Polar metabolites in human chronic myeloid leukemia cell lines (HILIC LC-MS)

Chronic myeloid leukemia lines, which carry the BCR-ABL1 fusion kinase, were grown untreated in RPMI 1640 with fetal serum and extracted with cold methanol. A targeted set of polar metabolites was measured by HILIC liquid chromatography and triple-quadrupole mass spectrometry in positive mode. Each replicate is a different CML line.

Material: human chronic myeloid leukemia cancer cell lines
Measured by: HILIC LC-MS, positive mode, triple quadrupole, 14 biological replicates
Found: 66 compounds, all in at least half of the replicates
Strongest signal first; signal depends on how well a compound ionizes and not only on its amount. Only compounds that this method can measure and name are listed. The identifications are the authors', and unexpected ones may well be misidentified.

Proline; Choline; CAR 2:0; Creatine; Betaine; Glutamic acid; Glutamine; Isoleucine; Leucine; Arginine; Phenylalanine; Gamma-butyrobetaine; Hydroxyproline; Taurine; Putrescine.
Carnitine; Glycerophosphocholine; Thiamine; Butyrylcarnitine or Isobutyrylcarnitine; CAR 3:0; Histidine; Asparagine; Alanine; Valine; Valerylcarnitine or Isovalerylcarnitine or 2-Methylbutyroylcarnitine; Creatinine; Ornithine; Threonine; Pyroglutamic acid; Lysine.
Tryptophan; 1-Methylnicotinamide; Aspartic acid; Nicotinamide; Symmetric dimethylarginine or Asymmetric dimethylarginine; GABA; Methionine; Serine; beta-Alanine; Tyrosine; CAR 16:0; Allantoin; Dimethylglycine; CAR 3:0;DC; Adenosine.
Citrulline; S-Adenosylhomocysteine; CAR 6:0; CAR 18:1; Glycine; Methionine sulfoxide; CAR 14:0; 2'-Deoxycytidine; CAR 18:0; N-Carbamoyl-beta-alanine; NMMA; Xanthosine; Serotonin; 2'-Deoxyadenosine; Sarcosine.
Acetylglycine; CAR 12:0; Heptanoylcarnitine; CAR 20:4; Homocysteine; 5-Hydroxyindoleacetic acid.

Proline is the strongest signal, with choline, acetylcarnitine, creatine and betaine following. Short-chain acylcarnitines are well represented, while long-chain species such as palmitoylcarnitine sit far lower. Positive-mode response differs widely between compounds, so the ranking is not a direct measure of concentration.